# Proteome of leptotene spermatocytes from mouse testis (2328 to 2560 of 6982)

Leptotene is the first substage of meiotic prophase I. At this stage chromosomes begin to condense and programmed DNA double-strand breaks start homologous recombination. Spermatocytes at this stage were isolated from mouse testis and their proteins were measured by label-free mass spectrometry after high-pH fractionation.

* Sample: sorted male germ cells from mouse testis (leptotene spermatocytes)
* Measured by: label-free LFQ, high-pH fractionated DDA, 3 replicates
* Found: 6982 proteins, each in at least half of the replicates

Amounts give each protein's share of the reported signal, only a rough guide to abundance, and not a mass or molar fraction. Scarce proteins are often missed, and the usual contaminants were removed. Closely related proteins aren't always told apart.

| Gene | Accession | Description | Share (ppm) |
| --- | --- | --- | --- |
| Ptrh2 | Q8R2Y8 | Peptidyl-tRNA hydrolase 2, mitochondrial | 58 |
| Chmp5 | Q9D7S9 | Charged multivesicular body protein 5 | 57 |
| Rmdn3 | Q3UJU9 | Regulator of microtubule dynamics protein 3 | 57 |
| Exoc3 | Q6KAR6 | Exocyst complex component 3 | 57 |
| Dock3 | Q8CIQ7 | Dedicator of cytokinesis protein 3 | 57 |
| Rab22a | P35285 | Ras-related protein Rab-22A | 57 |
| Mrpl13 | Q9D1P0 | Large ribosomal subunit protein uL13m | 57 |
| Atxn2 | O70305 | Ataxin-2 | 57 |
| Pycr2 | Q922Q4 | Pyrroline-5-carboxylate reductase 2 | 57 |
| Pcnt | P48725 | Pericentrin | 57 |
| Trim25 | Q61510 | E3 ubiquitin/ISG15 ligase TRIM25 | 57 |
| Gmppb | Q8BTZ7 | Mannose-1-phosphate guanylyltransferase catalytic subunit beta | 57 |
| Atg5 | Q99J83 | Autophagy protein 5 | 57 |
| Ndc1 | Q8VCB1 | Nucleoporin NDC1 | 57 |
| Smad2 | Q62432 | Mothers against decapentaplegic homolog 2 | 57 |
| Supt4h1b/Supt4h1a | Q9Z199 | Transcription elongation factor SPT4-B | 57 |
| Hacd2 | Q9D3B1 | Very-long-chain (3R)-3-hydroxyacyl-CoA dehydratase 2 | 57 |
| Gorasp2 | Q99JX3 | Golgi reassembly-stacking protein 2 | 57 |
| Cpsf4 | Q8BQZ5 | Cleavage and polyadenylation specificity factor subunit 4 | 57 |
| Myg1 | Q9JK81 | MYG1 exonuclease | 57 |
| Dnajb1 | Q9QYJ3 | DnaJ homolog subfamily B member 1 | 56 |
| Ube4a | E9Q735 | Ubiquitin conjugation factor E4 A | 56 |
| Papss1 | Q60967 | Bifunctional 3'-phosphoadenosine 5'-phosphosulfate synthase 1 | 56 |
| Dennd4c | A6H8H2 | DENN domain-containing protein 4C | 56 |
| Tollip | Q9QZ06 | Toll-interacting protein | 56 |
| Ctdp1 | Q7TSG2 | RNA polymerase II subunit A C-terminal domain phosphatase | 56 |
| Kgd4 | Q9CQX8 | Alpha-ketoglutarate dehydrogenase component 4 | 56 |
| Mael | Q8BVN9 | Protein maelstrom homolog | 56 |
| Mesd | Q9ERE7 | LRP chaperone MESD | 56 |
| Trmt11 | Q9CWH5 | tRNA (guanine(10)-N(2))-methyltransferase TRMT11 | 56 |
| Ostc | Q78XF5 | Oligosaccharyltransferase complex subunit OSTC | 56 |
| Armc10 | Q9D0L7 | Armadillo repeat-containing protein 10 | 56 |
| Coq8a | Q60936 | Atypical kinase COQ8A, mitochondrial | 56 |
| Thyn1 | Q91YJ3 | Thymocyte nuclear protein 1 | 56 |
| Jarid2 | Q62315 | Protein Jumonji | 56 |
| Fnbp1l | Q8K012 | Formin-binding protein 1-like | 56 |
| Txnrd2 | Q9JLT4 | Thioredoxin reductase 2, mitochondrial | 56 |
| Dars2 | Q8BIP0 | Aspartate--tRNA ligase, mitochondrial | 56 |
| Smap1 | Q91VZ6 | Stromal membrane-associated protein 1 | 56 |
| Ercc3 | P49135 | General transcription and DNA repair factor IIH helicase/translocase subunit XPB | 56 |
| Pex6 | Q99LC9 | Peroxisomal ATPase PEX6 | 56 |
| Gm2a | Q60648 | Ganglioside GM2 activator | 56 |
| Psmf1 | Q8BHL8 | Proteasome inhibitor PI31 subunit | 56 |
| Ivns1abp | Q920Q8 | Influenza virus NS1A-binding protein homolog | 56 |
| Dxo | O70348 | Decapping and exoribonuclease protein | 56 |
| Eci2 | Q9WUR2 | Enoyl-CoA delta isomerase 2 | 55 |
| Cenpe | Q6RT24 | Centromere-associated protein E | 55 |
| Anxa4 | P97429 | Annexin A4 | 55 |
| Polr1a | O35134 | DNA-directed RNA polymerase I subunit RPA1 | 55 |
| Haus5 | Q9D786 | HAUS augmin-like complex subunit 5 | 55 |
| Abhd10 | Q6PE15 | Palmitoyl-protein thioesterase ABHD10, mitochondrial | 55 |
| Gtf2h4 | O70422 | General transcription factor IIH subunit 4 | 55 |
| Epn2 | Q8CHU3 | Epsin-2 | 55 |
| Slc27a4 | Q91VE0 | Long-chain fatty acid transport protein 4 | 55 |
| Arfgef1 | G3X9K3 | Brefeldin A-inhibited guanine nucleotide-exchange protein 1 | 55 |
| Timm17b | Q9Z0V7 | Mitochondrial import inner membrane translocase subunit Tim17-B | 55 |
| Rras | P10833 | Ras-related protein R-Ras | 55 |
| Dnajc21 | E9Q8D0 | DnaJ homolog subfamily C member 21 | 55 |
| Tsr2 | Q8C8T8 | Pre-rRNA-processing protein TSR2 homolog | 55 |
| Wdr90 | Q6ZPG2 | WD repeat-containing protein 90 | 55 |
| Nbn | Q9R207 | Nibrin | 55 |
| Atp11c | Q9QZW0 | Phospholipid-transporting ATPase 11C | 55 |
| Vps53 | Q8CCB4 | Vacuolar protein sorting-associated protein 53 homolog | 55 |
| Sel1l | Q9Z2G6 | Protein sel-1 homolog 1 | 55 |
| Cox6b1 | P56391 | Cytochrome c oxidase subunit 6B1 | 55 |
| Rbpj | P31266 | Recombining binding protein suppressor of hairless | 55 |
| Cnot2 | Q8C5L3 | CCR4-NOT transcription complex subunit 2 | 55 |
| Zdhhc13 | Q9CWU2 | Palmitoyltransferase ZDHHC13 | 55 |
| Git2 | Q9JLQ2 | ARF GTPase-activating protein GIT2 | 55 |
| Mtx2 | O88441 | Metaxin-2 | 55 |
| Atg7 | Q9D906 | Ubiquitin-like modifier-activating enzyme ATG7 | 55 |
| Rabggta | Q9JHK4 | Geranylgeranyl transferase type-2 subunit alpha | 54 |
| Bub1b | Q9Z1S0 | Mitotic checkpoint serine/threonine-protein kinase BUB1 beta | 54 |
| Nagk | Q9QZ08 | N-acetyl-D-glucosamine kinase | 54 |
| Akap13 | E9Q394 | A-kinase anchor protein 13 | 54 |
| Arhgef1 | Q61210 | Rho guanine nucleotide exchange factor 1 | 54 |
| Mier1 | Q5UAK0 | Mesoderm induction early response protein 1 | 54 |
| Kifbp | Q6ZPU9 | KIF-binding protein | 54 |
| Dip2b | Q3UH60 | Disco-interacting protein 2 homolog B | 54 |
| Coq3 | Q8BMS4 | Ubiquinone biosynthesis O-methyltransferase, mitochondrial | 54 |
| Plod3 | Q9R0E1 | Multifunctional procollagen lysine hydroxylase and glycosyltransferase LH3 | 54 |
| Gng5 | Q80SZ7 | Guanine nucleotide-binding protein G(I)/G(S)/G(O) subunit gamma-5 | 54 |
| Setx | A2AKX3 | Probable helicase senataxin | 54 |
| Cutc | Q9D8X1 | Copper homeostasis protein cutC homolog | 54 |
| Kif1b | Q60575 | Kinesin-like protein KIF1B | 54 |
| Raf1 | Q99N57 | RAF proto-oncogene serine/threonine-protein kinase | 54 |
| Plin3 | Q9DBG5 | Perilipin-3 | 54 |
| Spin1 | Q61142 | Spindlin-1 | 54 |
| Pdxk | Q8K183 | Pyridoxal kinase | 54 |
| Lnpep | Q8C129 | Leucyl-cystinyl aminopeptidase | 54 |
| Hip1 | Q8VD75 | Huntingtin-interacting protein 1 | 54 |
| Lsm12 | Q9D0R8 | Protein LSM12 | 54 |
| Adprs | Q8CG72 | ADP-ribosylhydrolase ARH3 | 54 |
| Ttc5 | Q99LG4 | Tetratricopeptide repeat protein 5 | 54 |
| Gna13 | P27601 | Guanine nucleotide-binding protein subunit alpha-13 | 54 |
| Pole3 | Q9JKP7 | DNA polymerase epsilon subunit 3 | 54 |
| Snrpf | P62307 | Small nuclear ribonucleoprotein F | 54 |
| Fbxo7 | Q3U7U3 | F-box only protein 7 | 54 |
| Tsfm | Q9CZR8 | Elongation factor Ts, mitochondrial | 54 |
| Ddi2 | A2ADY9 | Protein DDI1 homolog 2 | 54 |
| Mia2 | Q91ZV0 | Melanoma inhibitory activity protein 2 | 53 |
| Mon2 | Q80TL7 | Protein MON2 homolog | 53 |
| Hdhd2 | Q3UGR5 | Haloacid dehalogenase-like hydrolase domain-containing protein 2 | 53 |
| Txndc9 | Q9CQ79 | Thioredoxin domain-containing protein 9 | 53 |
| Dpysl4 | O35098 | Dihydropyrimidinase-related protein 4 | 53 |
| Sars2 | Q9JJL8 | Serine--tRNA ligase, mitochondrial | 53 |
| Akap8l | Q9R0L7 | A-kinase anchor protein 8-like | 53 |
| Prp4k | Q61136 | Serine/threonine-protein kinase PRP4 homolog | 53 |
| Tbrg4 | Q91YM4 | FAST kinase domain-containing protein 4 | 53 |
| Spc24 | Q9D083 | Kinetochore protein Spc24 | 53 |
| Msr1 | P30204 | Macrophage scavenger receptor types I and II | 53 |
| Tbce | Q8CIV8 | Tubulin-specific chaperone E | 53 |
| Chmp3 | Q9CQ10 | Charged multivesicular body protein 3 | 53 |
| Gtse1 | Q8R080 | G2 and S phase-expressed protein 1 | 53 |
| Tmtc3 | Q8BRH0 | Protein O-mannosyl-transferase TMTC3 | 53 |
| Pex3 | Q9QXY9 | Peroxisomal biogenesis factor 3 | 53 |
| Isy1 | Q69ZQ2 | Pre-mRNA-splicing factor ISY1 homolog | 53 |
| Fdps | Q920E5 | Farnesyl pyrophosphate synthase | 53 |
| Rnaseh2b | Q80ZV0 | Ribonuclease H2 subunit B | 53 |
| Ift172 | Q6VH22 | Intraflagellar transport protein 172 homolog | 53 |
| Vmp1 | Q99KU0 | Vacuole membrane protein 1 | 53 |
| Fbxo22 | Q78JE5 | F-box only protein 22 | 53 |
| Ppan | Q91YU8 | Suppressor of SWI4 1 homolog | 53 |
| Orc4 | O88708 | Origin recognition complex subunit 4 | 53 |
| Ppp2r5c | Q60996 | Serine/threonine-protein phosphatase 2A 56 kDa regulatory subunit gamma isoform | 53 |
| Cuta | Q9CQ89 | Protein CutA | 53 |
| Sugp2 | Q8CH09 | SURP and G-patch domain-containing protein 2 | 53 |
| Surf4 | Q64310 | Surfeit locus protein 4 | 52 |
| Hagh | Q99KB8 | Hydroxyacylglutathione hydrolase, mitochondrial | 52 |
| Rbm7 | Q9CQT2 | RNA-binding protein 7 | 52 |
| Ttk | P35761 | Dual specificity protein kinase TTK | 52 |
| Ctsa | P16675 | Lysosomal protective protein | 52 |
| Pals1 | Q9JLB2 | Protein PALS1 | 52 |
| Papolg | Q6PCL9 | Poly(A) polymerase gamma | 52 |
| Arvcf | P98203 | Splicing regulator ARVCF | 52 |
| Ift122 | Q6NWV3 | Intraflagellar transport protein 122 homolog | 52 |
| Hsbp1 | Q9CQZ1 | Heat shock factor-binding protein 1 | 52 |
| Rffl | Q6ZQM0 | E3 ubiquitin-protein ligase rififylin | 52 |
| Hirip3 | Q8BLH7 | HIRA-interacting protein 3 | 52 |
| Uqcr10 | Q8R1I1 | Cytochrome b-c1 complex subunit 9 | 52 |
| Nutm1 | Q8BHP2 | NUT family member 1 | 52 |
| Chn1 | Q91V57 | N-chimaerin | 52 |
| Agpat1 | O35083 | 1-acyl-sn-glycerol-3-phosphate acyltransferase alpha | 52 |
| Ndufb9 | Q9CQJ8 | NADH dehydrogenase [ubiquinone] 1 beta subcomplex subunit 9 | 52 |
| Dnajc24 | Q91ZF0 | DnaJ homolog subfamily C member 24 | 52 |
| Znf512 | Q69Z99 | Zinc finger protein 512 | 52 |
| Pisd | Q8BSF4 | Phosphatidylserine decarboxylase proenzyme, mitochondrial | 51 |
| Tasor | Q69ZR9 | Protein TASOR | 51 |
| Acads | Q07417 | Short-chain specific acyl-CoA dehydrogenase, mitochondrial | 51 |
| Asf1b | Q9DAP7 | Histone chaperone ASF1B | 51 |
| Pak4 | Q8BTW9 | Serine/threonine-protein kinase PAK 4 | 51 |
| Noc4l | Q8BHY2 | Nucleolar complex protein 4 homolog | 51 |
| Vars2 | Q3U2A8 | Valine--tRNA ligase, mitochondrial | 51 |
| Ythdf1 | P59326 | YTH domain-containing family protein 1 | 51 |
| Pym1 | Q8CHP5 | Partner of Y14 and mago | 51 |
| Mpp7 | Q8BVD5 | MAGUK p55 subfamily member 7 | 51 |
| Cdk5 | P49615 | Cyclin-dependent kinase 5 | 51 |
| Epb41l3 | Q9WV92 | Band 4.1-like protein 3 | 51 |
| Mrps22 | Q9CXW2 | Small ribosomal subunit protein mS22 | 51 |
| Exoc7 | O35250 | Exocyst complex component 7 | 51 |
| Lnpk | Q7TQ95 | Endoplasmic reticulum junction formation protein lunapark | 51 |
| Xpo4 | Q9ESJ0 | Exportin-4 | 51 |
| Ergic1 | Q9DC16 | Endoplasmic reticulum-Golgi intermediate compartment protein 1 | 51 |
| Nlrp12 | E9Q5R7 | NACHT, LRR and PYD domains-containing protein 12 | 51 |
| Nub1 | P54729 | NEDD8 ultimate buster 1 | 51 |
| Blm | O88700 | RecQ-like DNA helicase BLM | 51 |
| Wasl | Q91YD9 | Actin nucleation-promoting factor WASL | 51 |
| Ndufc2 | Q9CQ54 | NADH dehydrogenase [ubiquinone] 1 subunit C2 | 51 |
| Mix23 | Q8R3Q6 | Protein MIX23 | 51 |
| Npat | Q8BMA5 | Protein NPAT | 51 |
| Thumpd3 | P97770 | tRNA (guanine(6)-N(2))-methyltransferase THUMP3 | 51 |
| Usp40 | Q8BWR4 | Ubiquitin carboxyl-terminal hydrolase 40 | 51 |
| Arih2 | Q9Z1K6 | E3 ubiquitin-protein ligase ARIH2 | 51 |
| Fads2 | Q9Z0R9 | Acyl-CoA 6-desaturase | 51 |
| Top3b | Q9Z321 | DNA topoisomerase 3-beta-1 | 51 |
| Syne2 | Q6ZWQ0 | Nesprin-2 | 51 |
| Katnb1 | Q8BG40 | Katanin p80 WD40 repeat-containing subunit B1 | 50 |
| Acad10 | Q8K370 | Acyl-CoA dehydrogenase family member 10 | 50 |
| Eny2 | Q9JIX0 | Transcription and mRNA export factor ENY2 | 50 |
| Tmem258 | P61166 | Dolichyl-diphosphooligosaccharide--protein glycosyltransferase subunit TMEM258 | 50 |
| Sms | P97355 | Spermine synthase | 50 |
| Nufip2 | Q5F2E7 | FMR1-interacting protein NUFIP2 | 50 |
| Dnajc10 | Q9DC23 | DnaJ homolog subfamily C member 10 | 50 |
| Prim2 | P33610 | DNA primase large subunit | 50 |
| Spag7 | Q7TNE3 | Sperm-associated antigen 7 | 50 |
| Gng12 | Q9DAS9 | Guanine nucleotide-binding protein G(I)/G(S)/G(O) subunit gamma-12 | 50 |
| H2-D1/H2-L | P01899 | H-2 class I histocompatibility antigen, D-B alpha chain | 50 |
| Ddx55 | Q6ZPL9 | ATP-dependent RNA helicase DDX55 | 50 |
| Fabp3 | P11404 | Fatty acid-binding protein, heart | 50 |
| Rnaseh2c | Q9CQ18 | Ribonuclease H2 subunit C | 50 |
| Smarcd2 | Q99JR8 | SWI/SNF-related matrix-associated actin-dependent regulator of chromatin subfamily D member 2 | 50 |
| Polr1b | P70700 | DNA-directed RNA polymerase I subunit RPA2 | 50 |
| Cox17 | P56394 | Cytochrome c oxidase copper chaperone | 50 |
| Edf1 | Q9JMG1 | Endothelial differentiation-related factor 1 | 50 |
| Sirt2 | Q8VDQ8 | NAD-dependent protein deacetylase sirtuin-2 | 50 |
| Prrc1 | Q3UPH1 | Protein PRRC1 | 50 |
| Acbd6 | Q9D061 | Acyl-CoA-binding domain-containing protein 6 | 50 |
| Emg1 | O35130 | Ribosomal RNA small subunit methyltransferase NEP1 | 50 |
| Wdr45b | Q9CR39 | WD repeat domain phosphoinositide-interacting protein 3 | 50 |
| Tial1 | P70318 | Nucleolysin TIAR | 50 |
| Fyco1 | Q8VDC1 | FYVE and coiled-coil domain-containing protein 1 | 50 |
| Ccdc93 | Q7TQK5 | Coiled-coil domain-containing protein 93 | 49 |
| Gsto1 | O09131 | Glutathione S-transferase omega-1 | 49 |
| Pgap1 | Q3UUQ7 | GPI inositol-deacylase | 49 |
| Selenom | Q8VHC3 | Selenoprotein M | 49 |
| Fkbp8 | O35465 | Peptidyl-prolyl cis-trans isomerase FKBP8 | 49 |
| Acad11 | Q80XL6 | Acyl-CoA dehydrogenase family member 11 | 49 |
| Fibp | Q9JI19 | Acidic fibroblast growth factor intracellular-binding protein | 49 |
| Fbll1 | Q80WS3 | RNA 2'-O-methyltransferase FBLL1 | 49 |
| Dcaf7 | P61963 | DDB1- and CUL4-associated factor 7 | 49 |
| Gnai3 | Q9DC51 | Guanine nucleotide-binding protein G(i) subunit alpha-3 | 49 |
| Snx9 | Q91VH2 | Sorting nexin-9 | 49 |
| Top3a | O70157 | DNA topoisomerase 3-alpha | 49 |
| Cog3 | Q8CI04 | Conserved oligomeric Golgi complex subunit 3 | 49 |
| Haus3 | Q8QZX2 | HAUS augmin-like complex subunit 3 | 49 |
| Rnf214 | Q8BFU3 | RING finger protein 214 | 49 |
| Sntb2 | Q61235 | Beta-2-syntrophin | 49 |
| Ep400 | Q8CHI8 | E1A-binding protein p400 | 49 |
| Coasy | Q9DBL7 | Bifunctional coenzyme A synthase | 49 |
| Wdr76 | A6PWY4 | WD repeat-containing protein 76 | 49 |
| Rbm33 | Q9CXK9 | RNA-binding protein 33 | 49 |
| Mios | Q8VE19 | GATOR2 complex protein MIOS | 49 |
| Exosc4 | Q921I9 | Exosome complex component RRP41 | 49 |
| Map3k4 | O08648 | Mitogen-activated protein kinase kinase kinase 4 | 49 |
| Jade3 | Q6IE82 | Protein Jade-3 | 49 |
| Tm9sf3 | Q9ET30 | Transmembrane 9 superfamily member 3 | 49 |
| Csrp1 | P97315 | Cysteine and glycine-rich protein 1 | 49 |
| Prmt9 | Q3U3W5 | Protein arginine N-methyltransferase 9 | 49 |
| Cops7b | Q8BV13 | COP9 signalosome complex subunit 7b | 48 |
| Esyt2 | Q3TZZ7 | Extended synaptotagmin-2 | 48 |
| Micos13 | Q8R404 | MICOS complex subunit MIC13 | 48 |
| Ccdc22 | Q9JIG7 | Coiled-coil domain-containing protein 22 | 48 |
| Xpnpep3 | B7ZMP1 | Xaa-Pro aminopeptidase 3 | 48 |